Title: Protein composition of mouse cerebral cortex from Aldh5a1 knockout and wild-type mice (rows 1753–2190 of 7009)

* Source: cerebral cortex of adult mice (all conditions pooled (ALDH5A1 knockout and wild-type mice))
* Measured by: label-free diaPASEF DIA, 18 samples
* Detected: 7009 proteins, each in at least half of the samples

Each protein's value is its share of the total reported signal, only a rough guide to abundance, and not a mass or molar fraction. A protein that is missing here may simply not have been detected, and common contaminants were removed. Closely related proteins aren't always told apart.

rank,gene,protein,share (ppm)
1753,Hsdl1,Inactive hydroxysteroid dehydrogenase-like protein 1,90
1754,Ehd2,EH domain-containing protein 2,90
1755,Nudt2,Bis(5'-nucleosyl)-tetraphosphatase [asymmetrical],90
1756,Hdgf,Hepatoma-derived growth factor,90
1757,Vgf,Neurosecretory protein VGF,90
1758,Macf1,Actin cross-linking family 7,90
1759,Atp5if1,"ATPase inhibitor, mitochondrial",90
1760,Cacng3,Voltage-dependent calcium channel gamma-3 subunit,90
1761,Xpo7,Exportin-7,90
1762,Ncoa5,Nuclear receptor coactivator 5,90
1763,Elovl5,Very long chain fatty acid elongase 5,90
1764,Map7d2,MAP7 domain-containing protein 2,90
1765,Camk1d,Calcium/calmodulin-dependent protein kinase type 1D,90
1766,Psmd6,26S proteasome non-ATPase regulatory subunit 6,90
1767,C1qtnf4,Complement C1q tumor necrosis factor-related protein 4,90
1768,Slirp,"SRA stem-loop-interacting RNA-binding protein, mitochondrial",90
1769,Kif13a,Kinesin family member 13A,90
1770,Ttl,Tubulin--tyrosine ligase,90
1771,Hmgcs1,"Hydroxymethylglutaryl-CoA synthase, cytoplasmic",90
1772,Tmco1,Calcium load-activated calcium channel,90
1773,Vps4a,Vacuolar protein sorting-associated protein 4A,89
1774,Galk1,Galactokinase,89
1775,Txndc12,Thioredoxin domain-containing protein 12,89
1776,Eif2s1,Eukaryotic translation initiation factor 2 subunit 1,89
1777,Bclaf1,Bcl-2-associated transcription factor 1,89
1778,Hsd17b10,3-hydroxyacyl-CoA dehydrogenase type-2,89
1779,Acadsb,"Short/branched chain specific acyl-CoA dehydrogenase, mitochondrial",89
1780,Wdr47,WD repeat-containing protein 47,89
1781,Emd,Emerin,89
1782,Ufc1,Ubiquitin-fold modifier-conjugating enzyme 1,89
1783,Aprt,Adenine phosphoribosyltransferase,89
1784,Mtcl3,Microtubule cross-linking factor 3,89
1785,A0A0G2JEA5,,88
1786,Cul2,Cullin-2,88
1787,Ift22,Intraflagellar transport protein 22 homolog,88
1788,Pdcd10,Programmed cell death protein 10,88
1789,Mrps28,Small ribosomal subunit protein bS1m,88
1790,Lrrc57,Leucine-rich repeat-containing protein 57,88
1791,Txnrd1,"Thioredoxin reductase 1, cytoplasmic",88
1792,Mark3,MAP/microtubule affinity-regulating kinase 3,88
1793,Atp6ap1,V-type proton ATPase subunit S1,88
1794,Sdhaf4,"Succinate dehydrogenase assembly factor 4, mitochondrial",88
1795,Gsta4,Glutathione S-transferase A4,88
1796,Gabrb3,Gamma-aminobutyric acid receptor subunit beta-3,88
1797,Pdk2,"[Pyruvate dehydrogenase (acetyl-transferring)] kinase isozyme 2, mitochondrial",88
1798,Tpm3-rs7,"Tropomyosin 3, related sequence 7",88
1799,Acsl4,Long-chain-fatty-acid--CoA ligase 4,88
1800,Septin10,Septin-10,88
1801,Ndufb7,NADH dehydrogenase [ubiquinone] 1 beta subcomplex subunit 7,88
1802,Ephb1,Ephrin type-B receptor 1,88
1803,Arglu1,Arginine and glutamate-rich protein 1,88
1804,Purb,Transcriptional regulator protein Pur-beta,88
1805,Khdrbs3,"KH domain-containing, RNA-binding, signal transduction-associated protein 3",88
1806,Oga,Protein O-GlcNAcase,88
1807,Fkbp4,Peptidyl-prolyl cis-trans isomerase FKBP4,87
1808,Mrpl13,Large ribosomal subunit protein uL13m,87
1809,Stxbp6,Syntaxin-binding protein 6,87
1810,Arhgap32,Rho GTPase-activating protein 32,87
1811,Snrpa,U1 small nuclear ribonucleoprotein A,87
1812,Arf2,ADP-ribosylation factor 2,87
1813,Agfg1,Arf-GAP domain and FG repeat-containing protein 1,87
1814,Slc16a1,Monocarboxylate transporter 1,87
1815,Asns,Asparagine synthetase [glutamine-hydrolyzing],87
1816,Ccnt2,Cyclin-T2,87
1817,Stag1,Cohesin subunit SA-1,87
1818,Nipsnap3b,Protein NipSnap homolog 3B,87
1819,Srgap3,SLIT-ROBO Rho GTPase-activating protein 3,87
1820,Akap12,A-kinase anchor protein 12,87
1821,Dab2ip,Disabled homolog 2-interacting protein,87
1822,Habp4,Intracellular hyaluronan-binding protein 4,87
1823,Nova1,RNA-binding protein Nova-1,87
1824,Vti1b,Vesicle transport through interaction with t-SNAREs homolog 1B,87
1825,Auh,"Methylglutaconyl-CoA hydratase, mitochondrial",86
1826,Anxa7,Annexin A7,86
1827,Nudt21,Cleavage and polyadenylation specificity factor subunit 5,86
1828,Upf1,Regulator of nonsense transcripts 1,86
1829,Eif3j1/Eif3j2,Eukaryotic translation initiation factor 3 subunit J-A,86
1830,Pitpnm2,Membrane-associated phosphatidylinositol transfer protein 2,86
1831,Tpd52l2,Tumor protein D54,86
1832,Copg2,Coatomer subunit gamma-2,86
1833,S100a6,Protein S100-A6,86
1834,Snx1,Sorting nexin-1,86
1835,Syt7,Synaptotagmin-7,86
1836,Gucy1b1,Guanylate cyclase soluble subunit beta-1,86
1837,Guk1,Guanylate kinase,86
1838,Lrpap1,Alpha-2-macroglobulin receptor-associated protein,86
1839,Lcmt1,Leucine carboxyl methyltransferase 1,86
1840,Spag9,C-Jun-amino-terminal kinase-interacting protein 4,86
1841,Rap1gap,Rap1 GTPase-activating protein 1,86
1842,Rab9b,Ras-related protein Rab-9B,85
1843,Eif4g3,"Eukaryotic translation initiation factor 4 gamma, 3",85
1844,Plxnb2,Plexin-B2,85
1845,Prune1,Exopolyphosphatase PRUNE1,85
1846,Stmn3,Stathmin-3,85
1847,Nucb1,Nucleobindin-1,85
1848,Mdp1,Magnesium-dependent phosphatase 1,85
1849,Doc2a,Double C2-like domain-containing protein alpha,85
1850,Cope,Coatomer subunit epsilon,85
1851,Rrbp1,Ribosome-binding protein 1,85
1852,Ppm1b,Protein phosphatase 1B,85
1853,Pcyt2,Ethanolamine-phosphate cytidylyltransferase,85
1854,Nomo1,BOS complex subunit NOMO1,85
1855,Mlec,Malectin,85
1856,Garem1,GRB2-associated and regulator of MAPK protein,85
1857,Mtarc2,Mitochondrial amidoxime reducing component 2,85
1858,Timm29,Mitochondrial import inner membrane translocase subunit Tim29,85
1859,Itfg1,T-cell immunomodulatory protein,85
1860,Qki,KH domain-containing RNA-binding protein QKI,85
1861,Strn3,Striatin-3,85
1862,Pten,"Phosphatidylinositol 3,4,5-trisphosphate 3-phosphatase and dual-specificity protein phosphatase PTEN",85
1863,Plcl2,Inactive phospholipase C-like protein 2,85
1864,Ppp1r1a,Protein phosphatase 1 regulatory subunit 1A,85
1865,Cacna1e,Voltage-dependent R-type calcium channel subunit alpha-1E,84
1866,Gria1,Glutamate receptor 1,84
1867,Ptp4a2,Protein tyrosine phosphatase type IVA 2,84
1868,Serpina1a/Serpina1c,Alpha-1-antitrypsin 1-1,84
1869,Psme1,Proteasome activator complex subunit 1,84
1870,Ccny,Cyclin-Y,84
1871,Hexb,Beta-hexosaminidase subunit beta,84
1872,Frrs1l,DOMON domain-containing protein FRRS1L,84
1873,Aqp4,Aquaporin-4,84
1874,Hgs,Hepatocyte growth factor-regulated tyrosine kinase substrate,84
1875,Sec61a2,Protein transport protein Sec61 subunit alpha isoform 2,84
1876,Lmnb2,Lamin-B2,84
1877,Slc24a2,Sodium/potassium/calcium exchanger 2,84
1878,Tmed7,Transmembrane emp24 domain-containing protein 7,84
1879,Bid,BH3-interacting domain death agonist,84
1880,Pla2g15,Lysosomal phospholipase A and acyltransferase,84
1881,Aplp2,Amyloid beta precursor like protein 2,84
1882,Myo6,Unconventional myosin-VI,84
1883,Slc25a46,Mitochondrial outer membrane protein SLC25A46,84
1884,Agpat1,1-acyl-sn-glycerol-3-phosphate acyltransferase alpha,84
1885,Babam2,BRISC and BRCA1-A complex member 2,84
1886,Impact,Protein IMPACT,83
1887,Ryr2,Ryanodine receptor 2,83
1888,Dclk2,Serine/threonine-protein kinase DCLK2,83
1889,Tars1,"Threonine--tRNA ligase 1, cytoplasmic",83
1890,Mrps23,Small ribosomal subunit protein mS23,83
1891,Bckdhb,"2-oxoisovalerate dehydrogenase subunit beta, mitochondrial",83
1892,Msn,Moesin,83
1893,Acaca,Acetyl-CoA carboxylase 1,83
1894,Urod,Uroporphyrinogen decarboxylase,83
1895,Pcyox1,Prenylcysteine oxidase 1,83
1896,Pmpca,Mitochondrial-processing peptidase subunit alpha,83
1897,Chordc1,Cysteine and histidine-rich domain-containing protein 1,83
1898,Bola1,BolA-like protein 1,83
1899,Creld1,Protein disulfide isomerase Creld1,83
1900,Sacm1l,Phosphatidylinositol-3-phosphatase SAC1,83
1901,Pcdh9,Protocadherin 9,83
1902,Mrpl40,Large ribosomal subunit protein mL40,83
1903,Shank1,SH3 and multiple ankyrin repeat domains protein 1,83
1904,Elavl2,ELAV-like protein,83
1905,Ppp4c,Serine/threonine-protein phosphatase 4 catalytic subunit,82
1906,D430041D05Rik,RIKEN cDNA D430041D05 gene,82
1907,Lman2l,"Lectin, mannose-binding 2-like",82
1908,Rwdd1,RWD domain-containing protein 1,82
1909,Fam136a,Protein FAM136A,82
1910,Acsl3,Fatty acid CoA ligase Acsl3,82
1911,Pls3,Plastin-3,82
1912,Sec24b,"SEC24 homolog B, COPII coat complex component",82
1913,Pfdn4,Prefoldin subunit 4,82
1914,Magoh/Magohb,Protein mago nashi homolog,82
1915,Lrrc4b,Leucine-rich repeat-containing protein 4B,82
1916,S100b,Protein S100-B,82
1917,Mesd,LRP chaperone MESD,82
1918,Tjp1,Zona occludens protein 1,81
1919,Mrpl58,Large ribosomal subunit protein mL62,81
1920,Cdc37,Hsp90 co-chaperone Cdc37,81
1921,G3bp1,Ras GTPase-activating protein-binding protein 1,81
1922,Ftl1,Ferritin,81
1923,Rab35,Ras-related protein Rab-35,81
1924,Uros,Uroporphyrinogen-III synthase,81
1925,Ube2z,Ubiquitin-conjugating enzyme E2 Z,81
1926,Slc39a10,Zinc transporter ZIP10,81
1927,Rnf14,E3 ubiquitin-protein ligase RNF14,81
1928,Cacnb4,Voltage-dependent L-type calcium channel subunit beta-4,81
1929,Slc6a9,Sodium- and chloride-dependent glycine transporter 1,81
1930,Bcat1,Branched-chain-amino-acid aminotransferase,81
1931,Tbcd,Tubulin-specific chaperone D,81
1932,Clic4,Chloride intracellular channel protein 4,81
1933,Selenof,Selenoprotein F,81
1934,Aldh4a1,"Delta-1-pyrroline-5-carboxylate dehydrogenase, mitochondrial",81
1935,Wfs1,Wolframin,81
1936,Cdc42bpb,Serine/threonine-protein kinase MRCK beta,80
1937,Q8C3W1,Uncharacterized protein C1orf198 homolog,80
1938,Prmt8,Protein arginine N-methyltransferase 8,80
1939,Eif5,Eukaryotic translation initiation factor 5,80
1940,Purg,Purine-rich element-binding protein gamma,80
1941,Ogt,UDP-N-acetylglucosamine--peptide N-acetylglucosaminyltransferase 110 kDa subunit,80
1942,Psph,Phosphoserine phosphatase,80
1943,Tceal3,Transcription elongation factor A protein-like 3,80
1944,Tm9sf2,Transmembrane 9 superfamily member 2,80
1945,Exoc7,Exocyst complex component 7,80
1946,Mecp2,Methyl-CpG-binding protein 2,80
1947,Snx4,Sorting nexin-4,80
1948,Cpd,Carboxypeptidase D,80
1949,Pnp,Purine nucleoside phosphorylase,79
1950,Nmt2,Glycylpeptide N-tetradecanoyltransferase 2,79
1951,Nmral1,NmrA-like family domain-containing protein 1,79
1952,Celf6,CUGBP Elav-like family member 6,79
1953,Isoc1,Isochorismatase domain-containing protein 1,79
1954,Strn,Striatin,79
1955,Itpr1,"Inositol 1,4,5-trisphosphate-gated calcium channel ITPR1",79
1956,Ncln,BOS complex subunit NCLN,79
1957,Cab39,Calcium-binding protein 39,79
1958,Sec13,Protein SEC13 homolog,79
1959,Arcn1,Coatomer subunit delta,79
1960,Slc7a8,Large neutral amino acids transporter small subunit 2,79
1961,Ppfia3,Liprin-alpha-3,79
1962,Ndrg1,Protein NDRG1,79
1963,Rabl6,Rab-like protein 6,78
1964,Pabpc4,Polyadenylate-binding protein,78
1965,Vps11,Vacuolar protein sorting-associated protein 11 homolog,78
1966,Slc22a23,Solute carrier family 22 member 23,78
1967,Pigs,GPI-anchor transamidase component PIGS,78
1968,Gna13,Guanine nucleotide-binding protein subunit alpha-13,78
1969,Rangap1,Ran GTPase-activating protein 1,78
1970,Cfdp1,Craniofacial development protein 1,78
1971,Sumo1,Small ubiquitin-related modifier 1,78
1972,Them4,Acyl-coenzyme A thioesterase THEM4,78
1973,FAM120A,Constitutive coactivator of PPAR-gamma-like protein 1,78
1974,Acadm,"Medium-chain specific acyl-CoA dehydrogenase, mitochondrial",78
1975,Nfs1,Cysteine desulfurase,78
1976,Snx5,Sorting nexin-5,78
1977,Adgrl1,Adhesion G protein-coupled receptor L1,78
1978,Hapln1,Hyaluronan and proteoglycan link protein 1,78
1979,Dpm1,Dolichol-phosphate mannosyltransferase subunit 1,78
1980,Serpinb6,Serpin B6,78
1981,Snx6,Sorting nexin-6,78
1982,Tmem33,Transmembrane protein 33,78
1983,Serpina1e,Alpha-1-antitrypsin 1-5,78
1984,Lsm8,U6 snRNA-associated Sm-like protein LSm8,78
1985,Tcerg1,Transcription elongation regulator 1,78
1986,Ttll12,Tubulin--tyrosine ligase-like protein 12,78
1987,Arpp19,cAMP-regulated phosphoprotein 19,78
1988,Tmem30a,Cell cycle control protein 50A,78
1989,Gclc,Glutamate--cysteine ligase catalytic subunit,77
1990,Olfm1,Noelin,77
1991,Nudcd3,NudC domain-containing protein 3,77
1992,Prkra,Interferon-inducible double-stranded RNA-dependent protein kinase activator A,77
1993,Rasgrp2,RAS guanyl-releasing protein 2,77
1994,Q91V76,Ester hydrolase C11orf54 homolog,77
1995,Rgs7bp,Regulator of G-protein signaling 7-binding protein,77
1996,Tsnax,Translin-associated protein X,77
1997,Gabrb1,Gamma-aminobutyric acid receptor subunit beta-1,77
1998,Sbf1,Myotubularin-related protein 5,77
1999,Rpl22l1,Ribosomal protein eL22-like 1,77
2000,Gnai3,Guanine nucleotide-binding protein G(i) subunit alpha-3,77
2001,Ca4,Carbonic anhydrase 4,77
2002,Sccpdh,Saccharopine dehydrogenase-like oxidoreductase,77
2003,Mrpl50,Large ribosomal subunit protein mL50,77
2004,Prdx4,Peroxiredoxin-4,77
2005,Naga,Alpha-N-acetylgalactosaminidase,77
2006,Ctsa,Lysosomal protective protein,77
2007,Aldh1a1,Aldehyde dehydrogenase 1A1,77
2008,Fmr1,Fragile X messenger ribonucleoprotein 1,77
2009,Cspg4,Chondroitin sulfate proteoglycan 4,77
2010,Gm2a,Ganglioside GM2 activator,77
2011,Armc1,Armadillo repeat-containing protein 1,77
2012,Arsa,Arylsulfatase A,77
2013,Ocrl,Inositol polyphosphate 5-phosphatase OCRL,77
2014,Eipr1,EARP and GARP complex-interacting protein 1,77
2015,Brinp1,BMP/retinoic acid-inducible neural-specific protein 1,76
2016,Tmod1,Tropomodulin-1,76
2017,Pde6d,"Retinal rod rhodopsin-sensitive cGMP 3',5'-cyclic phosphodiesterase subunit delta",76
2018,Sec61b,Protein transport protein Sec61 subunit beta,76
2019,Retreg1,Reticulophagy regulator 1,76
2020,Gabbr2,Gamma-aminobutyric acid type B receptor subunit 2,76
2021,Clasp1,CLIP-associating protein 1,76
2022,Nanp,N-acylneuraminate-9-phosphatase,76
2023,Sec14l2,SEC14-like protein 2,76
2024,Gsr,"Glutathione reductase, mitochondrial",76
2025,Ube2f,NEDD8-conjugating enzyme UBE2F,76
2026,Dlgap4,Disks large-associated protein 4,76
2027,Thtpa,Thiamine-triphosphatase,76
2028,Morn4,MORN repeat-containing protein 4,75
2029,Armc6,Armadillo repeat-containing protein 6,75
2030,Agpat4,1-acyl-sn-glycerol-3-phosphate acyltransferase delta,75
2031,Mpv17,Mitochondrial inner membrane protein Mpv17,75
2032,Braf,Serine/threonine-protein kinase B-raf,75
2033,Ppp1r9a,Neurabin-1,75
2034,Mfn2,Mitofusin-2,75
2035,Stoml2,"Stomatin-like protein 2, mitochondrial",75
2036,Trim46,Tripartite motif-containing protein 46,75
2037,Olfm3,Noelin-3,75
2038,Lsm6,U6 snRNA-associated Sm-like protein LSm6,75
2039,Gja1,Gap junction alpha-1 protein,75
2040,Vcan,Versican core protein,75
2041,Ptrh2,"Peptidyl-tRNA hydrolase 2, mitochondrial",75
2042,Ppp6r3,Serine/threonine-protein phosphatase 6 regulatory subunit 3,75
2043,Eif3e,Eukaryotic translation initiation factor 3 subunit E,75
2044,Carhsp1,Calcium-regulated heat stable protein 1,75
2045,Ptma,Prothymosin alpha,75
2046,Sparcl1,SPARC-like protein 1,75
2047,Csnk1g1,Casein kinase I isoform gamma-1,75
2048,Exoc3,Exocyst complex component 3,75
2049,Ubap2l,Ubiquitin-associated protein 2-like,75
2050,Aldh7a1,Alpha-aminoadipic semialdehyde dehydrogenase,75
2051,Snrpd1,Small nuclear ribonucleoprotein Sm D1,75
2052,Cldnd1,Claudin domain-containing protein 1,75
2053,Adgrb3,Adhesion G protein-coupled receptor B3,75
2054,Acot9,"Acyl-coenzyme A thioesterase 9, mitochondrial",75
2055,Clip1,CAP-GLY domain containing linker protein 1,74
2056,Kifbp,KIF-binding protein,74
2057,Lamp1,Lysosome-associated membrane glycoprotein 1,74
2058,Pgm2,Phosphopentomutase,74
2059,Rpl26,Large ribosomal subunit protein uL24,74
2060,Emc2,ER membrane protein complex subunit 2,74
2061,Mpdu1,Mannose-P-dolichol utilization defect 1 protein,74
2062,Slc6a7,Sodium-dependent proline transporter,74
2063,Scg2,Secretogranin-2,74
2064,Erp44,Endoplasmic reticulum resident protein 44,74
2065,Tbca,Tubulin-specific chaperone A,74
2066,Aldh1a7,"Aldehyde dehydrogenase, cytosolic 1",74
2067,Emc1,ER membrane protein complex subunit 1,74
2068,Rbbp7,Histone-binding protein RBBP7,74
2069,Magi2,"Membrane-associated guanylate kinase, WW and PDZ domain-containing protein 2",74
2070,Kiaa1549,UPF0606 protein KIAA1549,74
2071,Prxl2a,Peroxiredoxin-like 2A,74
2072,Cit,Citron Rho-interacting kinase,74
2073,Emc8,ER membrane protein complex subunit 8,74
2074,Dgkb,Diacylglycerol kinase beta,74
2075,Afg3l1,Mitochondrial inner membrane m-AAA protease component AFG3L1,74
2076,A0A0A0MQD5,,74
2077,Nebl,LIM zinc-binding domain-containing Nebulette,74
2078,Mrpl39,Large ribosomal subunit protein mL39,74
2079,Ptk2b,Protein-tyrosine kinase 2-beta,73
2080,Kcnk1,Potassium channel subfamily K member 1,73
2081,Lamtor5,Ragulator complex protein LAMTOR5,73
2082,Fbl,rRNA 2'-O-methyltransferase fibrillarin,73
2083,Rab15,Ras-related protein Rab-15,73
2084,Commd3,COMM domain-containing protein 3,73
2085,Tagln2,Transgelin-2,73
2086,Exoc1,Exocyst complex component 1,73
2087,Ablim2,Actin-binding LIM protein 2,73
2088,Snx27,Sorting nexin-27,73
2089,Dnajc2,DnaJ homolog subfamily C member 2,73
2090,Hsd17b12,Very-long-chain 3-oxoacyl-CoA reductase,73
2091,Lysmd2,LysM and putative peptidoglycan-binding domain-containing protein 2,73
2092,Slc1a4,Neutral amino acid transporter A,73
2093,Ddx19a,ATP-dependent RNA helicase DDX19A,73
2094,Bzw1,eIF5-mimic protein 2,73
2095,Ak4,"Adenylate kinase 4, mitochondrial",73
2096,Adprh,ADP-ribosylhydrolase ARH1,73
2097,Alg2,"Alpha-1,3/1,6-mannosyltransferase ALG2",73
2098,Abcd3,ATP-binding cassette sub-family D member 3,73
2099,Anxa5,Annexin A5,73
2100,Aldh3a2,Aldehyde dehydrogenase family 3 member A2,73
2101,Isca2,"Iron-sulfur cluster assembly 2 homolog, mitochondrial",73
2102,Hmgcl,"Hydroxymethylglutaryl-CoA lyase, mitochondrial",73
2103,Atl2,Atlastin-2,73
2104,Vcpip1,Deubiquitinating protein VCPIP1,73
2105,Luc7l2,Putative RNA-binding protein Luc7-like 2,73
2106,Drg2,Developmentally-regulated GTP-binding protein 2,73
2107,Bag5,BAG family molecular chaperone regulator 5,73
2108,Stxbp5l,Syntaxin-binding protein 5-like,73
2109,Asap1,"Arf-GAP with SH3 domain, ANK repeat and PH domain-containing protein 1",72
2110,Mccc2,"Methylcrotonoyl-CoA carboxylase beta chain, mitochondrial",72
2111,Syt2,Synaptotagmin,72
2112,Wnk2,non-specific serine/threonine protein kinase,72
2113,Wdr45b,WD repeat domain phosphoinositide-interacting protein 3,72
2114,Arl8b,ADP-ribosylation factor-like protein 8B,72
2115,Prkar2a,cAMP-dependent protein kinase type II-alpha regulatory subunit,72
2116,Ptgr2,Prostaglandin reductase 2,72
2117,Tbcb,Tubulin-folding cofactor B,72
2118,Rbm39,RNA-binding protein 39,72
2119,Hpx,Hemopexin,72
2120,Map4k4,non-specific serine/threonine protein kinase,72
2121,Mthfd1l,"Monofunctional C1-tetrahydrofolate synthase, mitochondrial",72
2122,Ntng2,Netrin-G2,72
2123,Tmem126a,Transmembrane protein 126A,72
2124,Nit2,Omega-amidase NIT2,72
2125,Tpm2,Tropomyosin beta chain,71
2126,Nudcd2,NudC domain-containing protein 2,71
2127,Lrrc8d,Volume-regulated anion channel subunit LRRC8D,71
2128,Oxa1l,Mitochondrial inner membrane protein OXA1L,71
2129,F8VQD7,,71
2130,Pzp,Pregnancy zone protein,71
2131,Arl1,ADP-ribosylation factor-like protein 1,71
2132,Pithd1,PITH domain-containing protein 1,71
2133,Slc25a20,Mitochondrial carnitine/acylcarnitine carrier protein,71
2134,Gfm1,"Elongation factor G, mitochondrial",71
2135,Snrpc,U1 small nuclear ribonucleoprotein C,71
2136,Rap2b,Ras-related protein Rap-2b,71
2137,Tia1,Cytotoxic granule associated RNA binding protein TIA1,71
2138,Dtna,Dystrobrevin alpha,71
2139,Hdhd3,Haloacid dehalogenase-like hydrolase domain-containing protein 3,71
2140,Rapgef4,Rap guanine nucleotide exchange factor 4,71
2141,Mpi,Mannose-6-phosphate isomerase,71
2142,Ethe1,"Persulfide dioxygenase ETHE1, mitochondrial",70
2143,Ssr4,Translocon-associated protein subunit delta,70
2144,Itgb1,Integrin beta-1,70
2145,Rbm14,RNA-binding protein 14,70
2146,Tmem160,Transmembrane protein 160,70
2147,Traf3,TNF receptor-associated factor 3,70
2148,Rabep1,Rab GTPase-binding effector protein 1,70
2149,Kif5a,Kinesin heavy chain isoform 5A,70
2150,Trap1,"Heat shock protein 75 kDa, mitochondrial",70
2151,Slc12a7,Solute carrier family 12 member 7,70
2152,Slc30a1,Proton-coupled zinc antiporter SLC30A1,70
2153,Api5,Apoptosis inhibitor 5,70
2154,Slc27a1,Long-chain fatty acid transport protein 1,70
2155,Stt3b,Dolichyl-diphosphooligosaccharide--protein glycosyltransferase subunit STT3B,70
2156,Lclat1,Lysocardiolipin acyltransferase 1,70
2157,Xpo6,Exportin-6,70
2158,Cep170b,Centrosomal protein of 170 kDa protein B,70
2159,Tspan9,Tetraspanin-9,70
2160,Snx7,Sorting nexin 7,70
2161,Rlbp1,Retinaldehyde-binding protein 1,70
2162,Atg7,Ubiquitin-like modifier-activating enzyme ATG7,69
2163,Ptbp1,Polypyrimidine tract-binding protein 1,69
2164,Idi1,Isopentenyl-diphosphate Delta-isomerase 1,69
2165,Bet1l,BET1-like protein,69
2166,Eif6,Eukaryotic translation initiation factor 6,69
2167,Inpp4a,Inositol polyphosphate-4-phosphatase type I A,69
2168,Mblac2,Acyl-coenzyme A thioesterase MBLAC2,69
2169,Abhd17a,Alpha/beta hydrolase domain-containing protein 17A,69
2170,Ppp2r1b,Serine/threonine-protein phosphatase 2A 65 kDa regulatory subunit A beta isoform,69
2171,Qars1,Glutamine--tRNA ligase,69
2172,Tmem109,Voltage-gated monoatomic cation channel TMEM109,69
2173,Adam11,Disintegrin and metalloproteinase domain-containing protein 11,69
2174,Fahd2a,"Oxaloacetate tautomerase Fahd2a, mitochondrial",69
2175,Col1a1,Collagen alpha-1(I) chain,69
2176,Tusc3,Dolichyl-diphosphooligosaccharide--protein glycosyltransferase subunit TUSC3,69
2177,Pfdn5,Prefoldin subunit 5,69
2178,Ak2,"Adenylate kinase 2, mitochondrial",69
2179,Cds2,Phosphatidate cytidylyltransferase 2,69
2180,Znf428,Zinc finger protein 428,69
2181,Dgkz,Diacylglycerol kinase,69
2182,Fbxo2,F-box only protein 2,69
2183,Ap3m1,AP-3 complex subunit mu-1,69
2184,Ctsl,Procathepsin L,69
2185,Gmppb,Mannose-1-phosphate guanylyltransferase catalytic subunit beta,69
2186,Dhrs7,Dehydrogenase/reductase SDR family member 7,68
2187,Maob,Amine oxidase [flavin-containing] B,68
2188,Twf1,Twinfilin-1,68
2189,Gad1,Glutamate decarboxylase 1,68
2190,Dbt,"Lipoamide acyltransferase component of branched-chain alpha-keto acid dehydrogenase complex, mitochondrial",68